# Proteome of neck skin from 1-week-old C57BL/6J mice (1 to 555 of 8326)

Skin from the neck of 1-week-old C57BL/6J mice of both sexes was collected after perfusion with saline to flush out blood. Subcutaneous fat was trimmed off, and at this age the skin was not depilated before sampling. Proteins were measured by label-free data-independent acquisition mass spectrometry as part of a ten-organ developmental atlas.

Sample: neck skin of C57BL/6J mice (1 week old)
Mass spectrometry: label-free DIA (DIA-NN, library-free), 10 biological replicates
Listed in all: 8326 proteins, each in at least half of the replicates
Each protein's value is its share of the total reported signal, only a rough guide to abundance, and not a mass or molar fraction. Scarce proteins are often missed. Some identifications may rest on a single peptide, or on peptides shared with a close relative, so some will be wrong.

gene	amount (%)	found in
H4c1	6.8	10/10
H2ax	6.6	10/10
H3c1/H3c2	2.6	10/10
Acta1	2.3	10/10
Eef1a1	1.6	10/10
Alb	1.5	10/10
H2bc18	1.3	10/10
Actb	1	10/10
H1-2	0.9	10/10
Fabp4	0.8	10/10
Ppia	0.67	10/10
Vim	0.66	10/10
Ywhae	0.64	10/10
Ahnak	0.6	10/10
Sprr1a	0.57	10/10
Hbb-bs	0.55	10/10
Myh8	0.51	10/10
Lgals7	0.51	10/10
H1-4	0.48	10/10
Krt10	0.43	10/10
Krt5	0.39	10/10
Tpm1	0.37	10/10
Fabp5	0.37	10/10
S100a6	0.36	10/10
H2ac4/H2ac6/H2ac7/…	0.36	10/10
Krt71	0.35	10/10
Ca3	0.34	10/10
Slc25a5	0.33	10/10
Tuba1a	0.33	10/10
Gapdh	0.32	10/10
Tuba4a	0.32	10/10
Hsp90ab1	0.31	10/10
Lgals1	0.31	10/10
Sfn	0.3	10/10
H1-5	0.3	10/10
Hba	0.29	10/10
Krt25	0.29	10/10
Atp5f1b	0.27	10/10
Krt1	0.27	10/10
Tubb4b	0.26	10/10
Aldoa	0.25	10/10
Myh9	0.25	10/10
Eef2	0.25	10/10
Krt19	0.25	10/10
Actn4	0.24	10/10
Anxa2	0.24	10/10
Lmna	0.22	10/10
Rps27a	0.22	10/10
Flg	0.21	10/10
Tubb5	0.21	10/10
Hspa8	0.21	10/10
Ldha	0.2	10/10
Col1a1	0.2	10/10
Hnrnpa2b1	0.2	10/10
Eif5a	0.19	10/10
Calm1/Calm2/Calm3	0.19	10/10
Rps9	0.19	10/10
Tagln2	0.19	10/10
Ywhaz	0.19	10/10
Hspa5	0.18	10/10
Anxa5	0.18	10/10
Idh1	0.18	10/10
Krt27	0.18	10/10
Nme1	0.18	10/10
Col1a2	0.17	10/10
Atp5f1a	0.17	10/10
Lum	0.17	10/10
Rps18	0.17	10/10
Myl6	0.17	10/10
Mif	0.17	10/10
Prdx1	0.17	10/10
Tf	0.16	10/10
Eif4a1	0.16	10/10
Rpl12	0.16	10/10
Rps20	0.16	10/10
Col6a2	0.15	10/10
Myh1	0.15	10/10
Pfn1	0.15	10/10
Msn	0.15	10/10
Rpl27a	0.15	10/10
Rps16	0.15	10/10
Cfl1	0.15	10/10
Eno1	0.15	10/10
Rps3	0.15	10/10
Kcnn1	0.14	8/10
Rps3a	0.14	10/10
Col6a1	0.14	10/10
Pkm	0.14	10/10
Hnrnpa3	0.14	10/10
Rps21	0.14	10/10
Hsp90b1	0.14	10/10
Rps15a	0.14	10/10
Rplp2	0.14	10/10
Ppl	0.14	10/10
Mdh2	0.14	10/10
Rpl35a	0.13	10/10
Rps25	0.13	10/10
Rps7	0.13	10/10
S100a3	0.13	10/10
Col6a3	0.13	10/10
Rpsa	0.13	10/10
Mdh1	0.13	10/10
Rpl14	0.13	10/10
Rpl30	0.13	10/10
Rack1	0.12	10/10
Hspb1	0.12	10/10
Rpl10a	0.12	10/10
Rps13	0.12	10/10
Rpl27	0.12	10/10
Hnrnpk	0.12	10/10
Pdia3	0.12	10/10
Rpl22	0.12	10/10
Rps4x	0.12	10/10
Rpl18	0.12	10/10
Rpl35	0.12	10/10
Calr	0.12	10/10
Rpl13	0.12	10/10
Rpl6	0.12	10/10
Ywhah	0.11	10/10
Krt14	0.11	10/10
Serpinh1	0.11	10/10
Rpl7	0.11	10/10
Npm1	0.11	10/10
Rpl13a	0.11	10/10
Rpl10	0.1	10/10
Rpl26	0.1	10/10
Afp	0.1	10/10
P4hb	0.1	10/10
Tpi1	0.1	10/10
Rpl4	0.1	10/10
Anxa1	0.1	10/10
Hnrnpu	0.1	10/10
Tkt	0.099	10/10
Prdx2	0.099	10/10
Rps14	0.099	10/10
Hspd1	0.099	10/10
H1-0	0.097	10/10
Apoa1	0.097	10/10
Rpl11	0.097	10/10
Rpl8	0.097	10/10
Rpl34	0.096	10/10
Rps28	0.096	10/10
Tpm2	0.096	10/10
Ran	0.095	10/10
Rps19	0.095	10/10
Txn	0.094	10/10
Rpl19	0.093	10/10
Rps6	0.092	10/10
Rplp0	0.092	10/10
Hmgb1	0.091	10/10
Tpm4	0.09	10/10
Krt28	0.09	10/10
Cs	0.089	10/10
Rps2	0.089	10/10
Srsf3	0.089	10/10
Rpl3	0.088	10/10
Krtap11-1	0.087	10/10
Rpl15	0.087	10/10
Rpl9	0.087	10/10
Arf5	0.086	10/10
Hspe1	0.086	10/10
Rpl36	0.086	10/10
Rpl7a	0.086	10/10
Cycs	0.085	10/10
Cbln4	0.085	10/10
Prr9	0.084	10/10
Rps27	0.084	10/10
Rps12	0.084	10/10
Dbi	0.084	10/10
Rps8	0.083	10/10
Rps10	0.083	10/10
Rps11	0.083	10/10
Eef1b	0.082	10/10
Rpl23	0.081	10/10
Srsf2	0.081	10/10
Slc25a4	0.081	10/10
Ddx3x	0.08	10/10
Vcp	0.079	10/10
Hnrnpa1	0.079	10/10
Gdi2	0.079	10/10
Ppib	0.078	10/10
Ncl	0.078	10/10
Rpl17	0.077	10/10
H2az1/H2az2	0.076	10/10
Tchh	0.075	10/10
Mtco2	0.075	10/10
Krt17	0.075	10/10
Rpl32	0.075	10/10
Ptges3	0.075	10/10
Arf2	0.075	10/10
Sfpq	0.075	10/10
Rpl28	0.074	10/10
Dstn	0.074	10/10
Gstm2	0.074	10/10
Hnrnpf	0.074	10/10
Ctsb	0.074	10/10
Eef1g	0.074	10/10
Rac1	0.074	10/10
Atox1	0.073	10/10
Ptma	0.073	10/10
Rhoa	0.073	10/10
Hnrnpab	0.073	10/10
Blmh	0.072	10/10
Ddx39b	0.072	10/10
Ptpro	0.072	10/10
Pcbp1	0.071	10/10
Psap	0.071	10/10
Serpina1d	0.071	10/10
Rps26	0.071	10/10
Myl9	0.071	10/10
Rpl23a	0.071	10/10
Banf1	0.07	10/10
Flna	0.07	10/10
Nme2	0.07	10/10
S100a11	0.07	10/10
Rpl21	0.069	10/10
Rpl24	0.068	10/10
Lap3	0.068	10/10
Hnrnpm	0.068	10/10
Bgn	0.068	10/10
Prdx5	0.067	10/10
Cltc	0.066	10/10
Rpl31	0.066	10/10
Slc25a3	0.066	10/10
Arhgdia	0.066	10/10
Pla2r1	0.065	10/10
Atp1a1	0.065	10/10
Ttr	0.065	10/10
Myh13	0.065	10/10
Anp32a	0.065	10/10
Ddx5	0.064	10/10
Cox4i1	0.064	10/10
Ctsd	0.063	10/10
Krt85	0.063	10/10
Anp32b	0.063	10/10
Hmgb2	0.063	10/10
Atp5mf	0.063	10/10
Cox6b1	0.062	10/10
Krt33a	0.062	10/10
Pgk1	0.062	10/10
Ube2v2	0.062	10/10
Rpl18a	0.061	10/10
Rpl36a	0.061	10/10
Hspa1a	0.061	10/10
Hsp90aa1	0.061	10/10
Dnttip2	0.061	10/10
Acsl1	0.061	10/10
Flg2	0.06	10/10
Macroh2a1	0.06	10/10
Asprv1	0.06	10/10
Pafah1b3	0.06	10/10
Hnrnpd	0.06	10/10
Myl12b	0.059	10/10
Eef1d	0.059	10/10
Rps5	0.059	10/10
Srsf6	0.059	10/10
Gsn	0.058	10/10
Ywhab	0.058	10/10
Tubb6	0.058	10/10
Cox6c	0.058	10/10
Cav1	0.058	10/10
Postn	0.058	10/10
Vdac1	0.058	10/10
Pabpc1	0.057	10/10
Snrpb	0.057	10/10
Psma1	0.057	10/10
Aldh2	0.056	10/10
Cavin1	0.056	10/10
Prdx4	0.056	10/10
Lgals3	0.056	10/10
Aspn	0.055	10/10
Apoe	0.054	10/10
Rps23	0.054	10/10
Actn1	0.054	10/10
Sod1	0.054	10/10
Myl4	0.053	10/10
Rpl5	0.053	10/10
Syncrip	0.053	10/10
Pa2g4	0.053	10/10
Hnrnpc	0.052	10/10
Pgam1	0.052	10/10
Tpm3-rs7	0.052	10/10
Gpd1	0.051	10/10
Serpinb5	0.051	10/10
Taldo1	0.051	10/10
Cap1	0.051	10/10
Ehd2	0.051	10/10
Lrrk2	0.051	10/10
S100a16	0.05	10/10
Dcn	0.05	10/10
Rps17	0.05	10/10
Cd36	0.049	10/10
Calm4	0.049	10/10
Rpl29	0.048	10/10
Lmnb1	0.048	10/10
Cdc42	0.048	10/10
Krt75	0.048	10/10
Clic1	0.048	10/10
Arpc4	0.048	10/10
Ly6g6c	0.047	10/10
Pygm	0.047	10/10
Actn2	0.047	10/10
Cox5a	0.047	10/10
Wdr1	0.047	10/10
Tpt1	0.047	10/10
Psmb2	0.046	10/10
Jup	0.046	10/10
Crym	0.046	10/10
Snrpe	0.046	10/10
H1-1	0.046	10/10
Park7	0.046	10/10
Anxa6	0.046	10/10
Rpl38	0.045	10/10
Trim29	0.045	10/10
Anxa8	0.045	10/10
Gnb2	0.045	10/10
Acaa2	0.045	10/10
Rps24	0.044	10/10
Ptbp1	0.044	10/10
Rab14	0.044	10/10
Atp5f1c	0.044	10/10
Rab11b	0.044	10/10
Ahcy	0.044	10/10
Col14a1	0.044	10/10
Atp5pb	0.044	10/10
Atp5pd	0.043	10/10
Rps29	0.043	10/10
Krt15	0.043	10/10
Or9g19	0.043	10/10
Mettl13	0.043	10/10
Ptms	0.043	10/10
Npl	0.043	10/10
Dsp	0.043	10/10
Got2	0.043	10/10
Pdia6	0.042	10/10
Stfa3	0.042	10/10
Ppp1ca	0.042	10/10
Psma4	0.042	10/10
Tnni2	0.042	10/10
Fbn1	0.042	10/10
Rbbp7	0.042	10/10
Rab1a	0.042	10/10
Tecr	0.041	10/10
Srsf1	0.041	10/10
Ezr	0.041	10/10
Pcbp2	0.041	10/10
Rcn3	0.041	10/10
Pkp1	0.041	10/10
Psma6	0.041	10/10
Dync1h1	0.041	10/10
Rbm3	0.04	10/10
Hadhb	0.04	10/10
Crip1	0.04	10/10
Apoa4	0.04	10/10
Cox5b	0.04	10/10
S100a14	0.04	10/10
Serbp1	0.04	10/10
Ndufa4	0.04	10/10
Cct3	0.04	10/10
Cst6	0.04	10/10
Ube2n	0.04	10/10
Ppp2ca	0.039	10/10
Pcna	0.039	10/10
Txndc17	0.039	10/10
Vat1	0.039	10/10
Atp2a2	0.039	10/10
Cct6a	0.039	10/10
Ywhag	0.039	10/10
Ppp2r1a	0.039	10/10
Fam25a	0.038	10/10
Cstb	0.038	10/10
G6pdx	0.038	10/10
Acat1	0.038	10/10
Calu	0.038	10/10
Sepsecs	0.038	10/10
Ywhaq	0.038	10/10
Ahsg	0.038	10/10
Scp2	0.037	10/10
Acadl	0.037	10/10
Pafah1b2	0.037	10/10
Actr2	0.037	10/10
Rcc2	0.037	10/10
Fkbp1a	0.037	10/10
Plec	0.037	10/10
Hnrnph1	0.037	10/10
Hmgcs1	0.037	10/10
Krt73	0.037	10/10
Uqcrfs1	0.037	10/10
Hspa9	0.037	10/10
Dlat	0.036	10/10
Hadha	0.036	10/10
Casp14	0.036	10/10
Hint1	0.036	10/10
Tmpo	0.036	10/10
Fer1l6	0.036	10/10
Uba1	0.036	10/10
Rap1b	0.036	10/10
Atp5po	0.036	10/10
Set	0.035	10/10
Arpc3	0.035	10/10
Cct7	0.035	10/10
Sumo2	0.035	10/10
Gnai2	0.035	10/10
Aco2	0.035	10/10
Stfa1	0.035	10/10
Fus	0.035	10/10
Cct8	0.035	10/10
Psma7	0.035	10/10
Gpi	0.034	10/10
Rpn1	0.034	10/10
Rps15	0.034	10/10
Atp5me	0.034	10/10
Crocc2	0.034	10/10
Sbsn	0.034	10/10
Atp5pf	0.034	10/10
Hdlbp	0.034	10/10
Tgm3	0.034	10/10
Snrpd3	0.034	10/10
Akr1b1	0.034	10/10
Cct5	0.033	10/10
Vdac2	0.033	10/10
Hnrnpl	0.033	10/10
Psmc1	0.033	10/10
Gna13	0.033	10/10
Atp5if1	0.033	10/10
Flnb	0.033	10/10
Col4a2	0.033	10/10
Sptan1	0.033	10/10
Krt81	0.033	10/10
Ddost	0.033	10/10
Vcl	0.033	10/10
Eif3a	0.033	10/10
Etfb	0.032	10/10
Hadh	0.032	10/10
Ugt1a6	0.032	10/10
Crip2	0.032	10/10
Fasn	0.032	10/10
Tardbp	0.032	10/10
Psmb1	0.032	10/10
Mapk1	0.032	10/10
Psmd2	0.032	10/10
Cct4	0.032	10/10
Abracl	0.032	10/10
Cct2	0.032	10/10
Srsf7	0.032	10/10
Marcks	0.031	10/10
Atp5f1d	0.031	10/10
Acot2	0.031	10/10
Oxct1	0.031	10/10
Nono	0.031	10/10
Eif2s3x	0.031	10/10
Rab10	0.031	10/10
Csta	0.031	10/10
Selenbp1	0.031	10/10
Stip1	0.031	10/10
Trim28	0.031	10/10
Gstp1	0.031	10/10
Atp1b3	0.031	10/10
Gng5	0.031	10/10
Eif4h	0.031	10/10
Pgls	0.03	10/10
Eif2s1	0.03	10/10
Lrrc59	0.03	10/10
Etfa	0.03	10/10
Clta	0.03	10/10
Npc2	0.03	10/10
Khdrbs1	0.03	10/10
Ass1	0.03	10/10
Ide	0.03	10/10
Canx	0.03	10/10
Ssr1	0.03	10/10
Capzb	0.03	10/10
Ctnna1	0.03	10/10
Iqgap1	0.03	10/10
Capza2	0.03	10/10
Psma3	0.029	10/10
Ighg2b	0.029	10/10
Snrpd2	0.029	10/10
Dlst	0.029	10/10
Idh2	0.029	10/10
Cyb5a	0.029	10/10
Ctnnb1	0.029	10/10
Col12a1	0.029	10/10
Ighg2c	0.029	10/10
Cd9	0.029	10/10
Lamp2	0.029	10/10
Cat	0.029	10/10
Arpc2	0.029	10/10
Krt79	0.029	10/10
Gsdma	0.029	10/10
Tagln	0.029	10/10
Pmp2	0.029	6/10
Stmn1	0.029	10/10
Tubb2a	0.029	10/10
Phgdh	0.028	10/10
Psme1	0.028	10/10
Ranbp1	0.028	10/10
Tcp1	0.028	10/10
Dmkn	0.028	10/10
Psip1	0.028	10/10
Uqcrc1	0.028	10/10
Ube2i	0.028	10/10
Adipoq	0.028	10/10
Dpysl2	0.028	10/10
Atp5f1e	0.028	10/10
Prdx6	0.028	10/10
Psma2	0.028	10/10
Arf4	0.028	10/10
Cad	0.027	10/10
Hsd17b12	0.027	10/10
Ckmt1	0.027	10/10
Rpl37a	0.027	10/10
S100a10	0.027	10/10
Rnh1	0.027	10/10
Ckap4	0.027	10/10
Elavl1	0.027	10/10
Hnrnpul2	0.027	10/10
Fbll1	0.027	7/10
Pebp1	0.027	10/10
Kpnb1	0.026	10/10
Pgd	0.026	10/10
Fhl1	0.026	10/10
Pdha1	0.026	10/10
Cmpk1	0.026	10/10
Ccdc71	0.026	10/10
Txnl1	0.026	10/10
Serpinb6	0.026	10/10
Rad23b	0.026	10/10
Actr1a	0.026	10/10
Phb2	0.026	10/10
Rab5b	0.026	10/10
Plin1	0.026	10/10
Myh14	0.026	10/10
St13	0.026	10/10
Hal	0.026	10/10
Myof	0.026	10/10
Cstdc5	0.026	10/10
Serpina1c	0.026	10/10
Idh3a	0.026	10/10
Tpm3	0.026	10/10
Sec61b	0.026	10/10
Khsrp	0.025	10/10
Acad9	0.025	10/10
Lcp1	0.025	10/10
Slc3a2	0.025	10/10
Ganab	0.025	10/10
Mgst1	0.025	10/10
Ggct	0.025	10/10
Dars1	0.025	10/10
Cyc1	0.025	10/10
Gsto1	0.025	10/10
Cyb5r3	0.025	10/10
Lasp1	0.025	10/10
Ube2d2	0.025	10/10
Pnp	0.025	10/10

Histones rank highest, and epidermal proteins (keratins 10, 5 and 1, cornifin-A, galectin-7, filaggrin) sit alongside the hair-follicle keratins 71 and 25. Skeletal actin and the perinatal myosin Myh8 probably come from the thin panniculus carnosus muscle beneath mouse skin, and Fabp4 from residual fat. Albumin and globins are still present despite perfusion.